== SM 18:0;O2/20:0 ==

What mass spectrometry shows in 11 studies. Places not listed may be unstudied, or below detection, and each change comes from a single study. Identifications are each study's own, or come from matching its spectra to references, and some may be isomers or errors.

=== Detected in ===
* blood plasma (Homo sapiens) | 3 studies
* liver (Homo sapiens) | 1 study
* urine (Homo sapiens) | 1 study
* esophagus (Homo sapiens) | 1 study
* brain (Mesocricetus auratus) | 1 study
* RAW264.7 cells (Mus musculus) | 1 study
* blood serum (Mus musculus) | 1 study
* lung (Mus musculus) | 1 study
* lung (Mus musculus with Mycobacterium tuberculosis) | 1 study
* blood plasma (Mus musculus) | 1 study
* inguinal adipose tissue (Mus musculus) | 1 study
* perigonadal adipose tissue (Mus musculus) | 1 study

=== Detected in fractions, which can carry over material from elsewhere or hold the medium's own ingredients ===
* RAW264.7 cells, dense microsomes (Mus musculus) | 1 study
* RAW264.7 cells, mitochondria (Mus musculus) | 1 study
* RAW264.7 cells, plasma membrane (Mus musculus) | 1 study
* heart, mitochondria (Mus musculus) | 1 study

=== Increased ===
* high-fat diet for 10 weeks vs chow diet, both in adult mice [blood plasma of male C57BL/6 mice]: 3.1-fold (n=10)
* high-fat diet vs chow diet, both with plain water [serum of adult male C57BL/6 mice]: 1.6-fold (n=11)

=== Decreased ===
* deoxycholic acid in drinking water vs plain water, both on chow diet [serum of adult male C57BL/6 mice]: 1.6-fold (n=11)
* esophageal adenocarcinoma vs healthy normal esophagus [esophageal biopsy tissue from patients]: 2.9-fold (n=10)